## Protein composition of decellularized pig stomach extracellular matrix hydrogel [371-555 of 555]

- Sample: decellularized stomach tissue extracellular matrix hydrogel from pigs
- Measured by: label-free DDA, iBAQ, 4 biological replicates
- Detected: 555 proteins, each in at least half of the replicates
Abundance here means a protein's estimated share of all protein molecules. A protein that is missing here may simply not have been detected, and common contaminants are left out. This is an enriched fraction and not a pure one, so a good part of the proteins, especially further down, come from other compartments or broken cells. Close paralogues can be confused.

371. DHFR, Dihydrofolate reductase [30 ppm, detected in 3 of 4]
372. COL4A6, Collagen type IV alpha 6 chain [30 ppm]
373. A0A4X1TN65, Cytoplasmic dynein 1 heavy chain 1 [30 ppm]
374. PDLIM3, PDZ and LIM domain protein 3 [30 ppm]
375. IDH3G, Isocitrate dehydrogenase [29 ppm, detected in 3 of 4]
376. SRI, Sorcin [29 ppm, detected in 3 of 4]
377. ITIH5, Inter-alpha-trypsin inhibitor heavy chain 5 [28 ppm]
378. LMNB1, Lamin B1 [28 ppm, detected in 3 of 4]
379. CLU, Clusterin [27 ppm]
380. F1RT96, Acyl-CoA synthetase family member 2, mitochondrial isoform 2 [26 ppm, detected in 3 of 4]
381. PGM5, Phosphoglucomutase 5 [26 ppm]
382. AEBP1, AE binding protein 1 [25 ppm]
383. GYG1, Glycogenin 1 [25 ppm, detected in 3 of 4]
384. PRPH, Peripherin [25 ppm, detected in 3 of 4]
385. OLFML3, Olfactomedin-like domain-containing protein [24 ppm]
386. GPX4, Phospholipid hydroperoxide glutathione peroxidase [22 ppm, detected in 3 of 4]
387. ARPC4, Actin related protein 2/3 complex subunit 4 [22 ppm]
388. MAP3K20, Protein kinase domain-containing protein [22 ppm]
389. PSMC1, 26S protease regulatory subunit 4 [22 ppm, detected in 3 of 4]
390. BLVRB, Biliverdin reductase B [20 ppm, detected in 2 of 4]
391. HMGCL, Hydroxymethylglutaryl-CoA lyase, mitochondrial isoform 1 [20 ppm, detected in 3 of 4]
392. SERPINA3-2, SERPIN domain-containing protein [20 ppm, detected in 3 of 4]
393. DCXR, Dicarbonyl and L-xylulose reductase [19 ppm]
394. MCT7, Tryptase [19 ppm, detected in 2 of 4]
395. PPP1CB, Serine/threonine-protein phosphatase PP1-beta catalytic subunit [19 ppm, detected in 2 of 4]
396. UQCRB, Cytochrome b-c1 complex subunit 7 [19 ppm, detected in 2 of 4]
397. A0A4X1VH50, Cytoplasmic dynein 1 intermediate chain 2 isoform 4 [18 ppm, detected in 3 of 4]
398. BAG3, BCL2 associated athanogene 3 [18 ppm, detected in 3 of 4]
399. RAB1B, Ras-related protein Rab-1B [18 ppm, detected in 3 of 4]
400. FBN1, Fibrillin-1 [17 ppm]
401. A0A4X1VQW1, Heterogeneous nuclear ribonucleoprotein H isoform X1 [17 ppm]
402. LGALS1, Galectin-1 [17 ppm, detected in 3 of 4]
403. PSMC5, 26S proteasome regulatory subunit 8 [17 ppm, detected in 3 of 4]
404. NCBP1, Nuclear cap binding protein subunit 1 [16 ppm, detected in 3 of 4]
405. VAPA, MSP domain-containing protein [16 ppm, detected in 3 of 4]
406. MAP2K3, Protein kinase domain-containing protein [16 ppm]
407. DECR, 2,4-dienoyl-CoA reductase [15 ppm]
408. DAG1, Dystroglycan 1 [15 ppm]
409. BUB3, BUB3 mitotic checkpoint protein [15 ppm, detected in 2 of 4]
410. FECH, Ferrochelatase [14 ppm, detected in 3 of 4]
411. C1QC, Complement C1qC [14 ppm, detected in 2 of 4]
412. PRKAG1, 5'-AMP-activated protein kinase subunit gamma-1 [14 ppm]
413. RBMX, RNA binding motif protein X-linked [14 ppm, detected in 3 of 4]
414. PRKAA2, 5'-AMP-activated protein kinase catalytic subunit alpha-2 [14 ppm, detected in 3 of 4]
415. ARF3, Peptidylprolyl isomerase [14 ppm, detected in 3 of 4]
416. EHD1, EH domain-containing protein 1 isoform 2 [14 ppm, detected in 3 of 4]
417. MVP, Major vault protein [14 ppm]
418. VCP, Transitional endoplasmic reticulum ATPase [14 ppm, detected in 3 of 4]
419. GLUD1, Glutamate dehydrogenase [14 ppm, detected in 3 of 4]
420. RUVBL1, RuvB-like helicase [14 ppm]
421. ITIH1, Inter-alpha-trypsin inhibitor heavy chain H1 [13 ppm]
422. APCS, Serum amyloid P-component [13 ppm]
423. BCAM, Basal cell adhesion molecule (Lutheran blood group) [13 ppm, detected in 3 of 4]
424. SUB1, PC4 domain-containing protein [13 ppm, detected in 2 of 4]
425. SUN2, Sad1 and UNC84 domain containing 2 [13 ppm]
426. ST13, ST13 Hsp70 interacting protein [13 ppm, detected in 2 of 4]
427. SRPRB, SRP receptor subunit beta [12 ppm, detected in 3 of 4]
428. HDGFL3, PWWP domain-containing protein [12 ppm, detected in 2 of 4]
429. PSMC3, Proteasome 26S subunit, ATPase 3 [12 ppm, detected in 3 of 4]
430. PICALM, Phosphatidylinositol binding clathrin assembly protein [12 ppm, detected in 3 of 4]
431. CAPN2, Calpain-2 catalytic subunit [12 ppm]
432. AGO2, Protein argonaute-2 isoform X4 [12 ppm, detected in 3 of 4]
433. VCAN, Versican [12 ppm, detected in 2 of 4]
434. CFP, Complement factor properdin [12 ppm, detected in 2 of 4]
435. HNRNPA2B1, Uncharacterized protein [11 ppm, detected in 2 of 4]
436. SEC23A, Protein transport protein SEC23 [11 ppm, detected in 3 of 4]
437. SLC25A1, Uncharacterized protein [11 ppm, detected in 3 of 4]
438. HSP90AA1, Heat shock protein HSP 90-alpha [11 ppm]
439. TMOD3, Uncharacterized protein [11 ppm, detected in 3 of 4]
440. ACTN4, Actinin alpha 4 [11 ppm, detected in 3 of 4]
441. EIF2S3, Eukaryotic translation initiation factor 2 subunit 3 [10 ppm, detected in 3 of 4]
442. NONO, Non-POU domain-containing octamer-binding protein [10 ppm, detected in 3 of 4]
443. HSP90AB1, Heat shock protein HSP 90-beta isoform a [10 ppm, detected in 3 of 4]
444. LEMD2, LEM domain-containing protein 2 isoform 1 [9.9 ppm, detected in 2 of 4]
445. RTCB, RNA-splicing ligase RtcB homolog [9.9 ppm, detected in 3 of 4]
446. PRPF19, Uncharacterized protein [9.6 ppm, detected in 3 of 4]
447. PDLIM4, PDZ and LIM domain 4 [9.6 ppm]
448. VPS4A, Uncharacterized protein [9.2 ppm, detected in 3 of 4]
449. FERMT2, Fermitin family member 2 [9.2 ppm, detected in 3 of 4]
450. DDX17, Uncharacterized protein [9.1 ppm, detected in 3 of 4]
451. PGK1, Phosphoglycerate kinase 1 [9.1 ppm, detected in 3 of 4]
452. SLC25A12, Solute carrier family 25 member 12 [9 ppm]
453. A0A480Z467, Neuroblast differentiation-associated protein AHNAK isoform X1 [9 ppm]
454. GALK1, Galactokinase [8.5 ppm, detected in 2 of 4]
455. A0A480HYZ5, Myosin-11 [8.2 ppm]
456. FN3K, Uncharacterized protein [8.2 ppm, detected in 2 of 4]
457. GNAI2, Uncharacterized protein [8 ppm, detected in 2 of 4]
458. IDH3B, Isocitrate dehydrogenase [8 ppm, detected in 2 of 4]
459. ACADSB, Uncharacterized protein [8 ppm, detected in 3 of 4]
460. CNN3, Calponin [7.9 ppm, detected in 3 of 4]
461. SEC31A, WD_REPEATS_REGION domain-containing protein [7.6 ppm, detected in 3 of 4]
462. ALDOB, Fructose-bisphosphate aldolase [7.6 ppm, detected in 2 of 4]
463. PHB2, Prohibitin [7.5 ppm, detected in 2 of 4]
464. RUVBL2, RuvB-like helicase [7.3 ppm, detected in 2 of 4]
465. RPN2, Dolichyl-diphosphooligosaccharide--protein glycosyltransferase subunit 2 [7.3 ppm, detected in 3 of 4]
466. PRKCA, Protein kinase C [7.3 ppm, detected in 3 of 4]
467. NAP1L4, Uncharacterized protein [7.2 ppm, detected in 3 of 4]
468. RBPMS, RNA binding protein, mRNA processing factor [7 ppm, detected in 2 of 4]
469. MPRIP, Myosin phosphatase Rho interacting protein [6.9 ppm, detected in 3 of 4]
470. MAMDC2, MAM domain containing 2 [6.8 ppm, detected in 3 of 4]
471. LRRC59, Leucine-rich repeat-containing protein 59 [6.7 ppm, detected in 2 of 4]
472. ATP5PD, Uncharacterized protein [6.5 ppm, detected in 2 of 4]
473. CNP, 2,3-cyclic-nucleotide 3-phosphodiesterase [6.5 ppm, detected in 2 of 4]
474. EZR, Ezrin [6.4 ppm, detected in 3 of 4]
475. PDHA1, Pyruvate dehydrogenase E1 component subunit alpha, somatic form, mitochondrial [5.9 ppm]
476. CHID1, Chitinase domain containing 1 [5.8 ppm, detected in 2 of 4]
477. LSM8, U6 snRNA-associated Sm-like protein LSm8 [5.7 ppm, detected in 3 of 4]
478. HNRNPF, Uncharacterized protein [5.7 ppm, detected in 2 of 4]
479. EIF2S1, Eukaryotic translation initiation factor 2 subunit 1 [5.6 ppm, detected in 2 of 4]
480. PDCD6IP, BRO1 domain-containing protein [5.5 ppm]
481. ENAH, Protein enabled homolog isoform a [5.3 ppm, detected in 2 of 4]
482. PTBP1, Polypyrimidine tract-binding protein 1 [5.3 ppm, detected in 2 of 4]
483. GSK3B, Glycogen synthase kinase 3 beta variant 4 [5.3 ppm, detected in 3 of 4]
484. A0A480VJH0, Tensin-1 [5.2 ppm, detected in 3 of 4]
485. MAP2K7, Protein kinase domain-containing protein [5.2 ppm, detected in 3 of 4]
486. DYNC1LI2, Dynein light intermediate chain [5.2 ppm, detected in 2 of 4]
487. CCT4, T-complex protein 1 subunit delta [5.1 ppm, detected in 3 of 4]
488. SYNPO, Synaptopodin [5.1 ppm, detected in 3 of 4]
489. RTN4, Reticulon [5 ppm, detected in 2 of 4]
490. NEK7, Serine/threonine-protein kinase Nek7 [5 ppm, detected in 2 of 4]
491. AUH, AU RNA binding methylglutaconyl-CoA hydratase [4.7 ppm, detected in 2 of 4]
492. CAMKK2, Calcium/calmodulin-dependent protein kinase kinase 2 isoform 4 [4.4 ppm, detected in 2 of 4]
493. ELN, Elastin [4.3 ppm, detected in 2 of 4]
494. KIF5B, Kinesin-like protein [4.3 ppm]
495. EIF4G2, Eukaryotic translation initiation factor 4 gamma 2 [4.2 ppm, detected in 3 of 4]
496. GNAS, GNAS complex locus [4.2 ppm, detected in 2 of 4]
497. A0A480J705, Myosin-11 [4.1 ppm]
498. MTHFD1, Uncharacterized protein [4 ppm]
499. ACTN2, Uncharacterized protein [4 ppm, detected in 3 of 4]
500. IDH3A, Isocitrate dehydrogenase [4 ppm, detected in 2 of 4]
501. NSF, N-ethylmaleimide sensitive factor, vesicle fusing ATPase [3.9 ppm, detected in 3 of 4]
502. MRI1, Methylthioribose-1-phosphate isomerase [3.8 ppm, detected in 2 of 4]
503. IMPDH2, Inosine-5-monophosphate dehydrogenase [3.8 ppm, detected in 2 of 4]
504. SPTAN1, Uncharacterized protein [3.7 ppm, detected in 3 of 4]
505. EML1, EMAP like 1 [3.7 ppm, detected in 3 of 4]
506. MCAM, Melanoma cell adhesion molecule [3.7 ppm, detected in 3 of 4]
507. PABPC1, Polyadenylate-binding protein [3.6 ppm, detected in 2 of 4]
508. MBNL1, Muscleblind like splicing regulator 1 [3.5 ppm, detected in 2 of 4]
509. SRPX2, Sushi repeat containing protein X-linked 2 [3.5 ppm, detected in 2 of 4]
510. PGAM5, PGAM family member 5, mitochondrial serine/threonine protein phosphatase [3.4 ppm, detected in 3 of 4]
511. GDI1, Rab GDP dissociation inhibitor [3.4 ppm, detected in 2 of 4]
512. ALDH3A2, Aldehyde dehydrogenase 3 family member A2 [3.4 ppm, detected in 2 of 4]
513. HDLBP, Vigilin isoform X1 [3.4 ppm, detected in 3 of 4]
514. ATP2A2, Sarcoplasmic/endoplasmic reticulum calcium ATPase 2 [3.3 ppm, detected in 3 of 4]
515. SNTB1, Syntrophin beta 1 [3.2 ppm]
516. CKM, Creatine kinase M-type [3.2 ppm, detected in 2 of 4]
517. CPT1B, Carnitine O-palmitoyltransferase 1, muscle isoform [3.1 ppm, detected in 2 of 4]
518. USP5, Ubiquitin carboxyl-terminal hydrolase [2.9 ppm]
519. A0A481BRQ9, Striated muscle preferentially expressed protein kinase [2.8 ppm, detected in 3 of 4]
520. DCTN1, Dynactin subunit 1 [2.8 ppm, detected in 3 of 4]
521. ITIH2, Inter-alpha-trypsin inhibitor heavy chain H2 [2.8 ppm, detected in 2 of 4]
522. DTNA, ZZ-type domain-containing protein [2.6 ppm, detected in 3 of 4]
523. LTBP2, Latent transforming growth factor beta binding protein 2 [2.6 ppm, detected in 3 of 4]
524. SPTBN1, Spectrin beta chain, brain 1 [2.6 ppm, detected in 3 of 4]
525. C3, Complement C3 [2.5 ppm, detected in 3 of 4]
526. dhodh, Dihydroorotate dehydrogenase (quinone), mitochondrial [2.5 ppm, detected in 2 of 4]
527. RPL4, Large ribosomal subunit protein uL4 [2.4 ppm, detected in 2 of 4]
528. IQGAP2, IQ motif containing GTPase activating protein 2 [2.4 ppm, detected in 2 of 4]
529. CILP, Cartilage intermediate layer protein 1 [2.4 ppm, detected in 2 of 4]
530. ACAA2, Uncharacterized protein [2.3 ppm, detected in 2 of 4]
531. LOC100624590, ATP-dependent RNA helicase DDX3X isoform 2 [2.3 ppm, detected in 3 of 4]
532. CAPNS1, Calpain small subunit 1 [2.2 ppm, detected in 2 of 4]
533. MARK3, Non-specific serine/threonine protein kinase [2.1 ppm, detected in 2 of 4]
534. HSPA12A, Heat shock protein family A (Hsp70) member 12A [2 ppm, detected in 2 of 4]
535. EEFSEC, Tr-type G domain-containing protein [1.8 ppm, detected in 2 of 4]
536. CPT2, Carn_acyltransf domain-containing protein [1.8 ppm, detected in 2 of 4]
537. A0A481CHK3, Alpha-actinin-4 isoform 1 [1.7 ppm, detected in 2 of 4]
538. ACO2, Aconitate hydratase, mitochondrial [1.7 ppm, detected in 2 of 4]
539. LOXL3, Lysyl oxidase like 3 [1.6 ppm, detected in 2 of 4]
540. IGHM, IgM heavy chain constant region [1.4 ppm, detected in 2 of 4]
541. MYO1E, Myosin IE [1.4 ppm, detected in 3 of 4]
542. AP2A1, AP-2 complex subunit alpha [1.2 ppm, detected in 2 of 4]
543. RARS, Arginine--tRNA ligase, cytoplasmic [1.1 ppm, detected in 2 of 4]
544. MARK2, Serine/threonine-protein kinase MARK2 isoform X6 [1 ppm, detected in 2 of 4]
545. DNM2, Dynamin-2 isoform 2 [1 ppm, detected in 2 of 4]
546. IQGAP1, Uncharacterized protein [0.98 ppm, detected in 2 of 4]
547. RRBP1, Ribosome binding protein 1 [0.94 ppm, detected in 3 of 4]
548. ATP2B4, Calcium-transporting ATPase [0.93 ppm, detected in 2 of 4]
549. MAP1B, Microtubule associated protein 1B [0.85 ppm, detected in 2 of 4]
550. PHKB, Phosphorylase b kinase regulatory subunit [0.84 ppm, detected in 2 of 4]
551. AGRN, Agrin [0.7 ppm, detected in 2 of 4]
552. HCFC1, Host cell factor C1 [0.59 ppm, detected in 2 of 4]
553. HRG, Cystatin domain-containing protein [0.53 ppm, detected in 2 of 4]
554. MYH14, Myosin-14 isoform 2 [0.47 ppm, detected in 2 of 4]
555. DSP, Desmoplakin [0.27 ppm, detected in 2 of 4]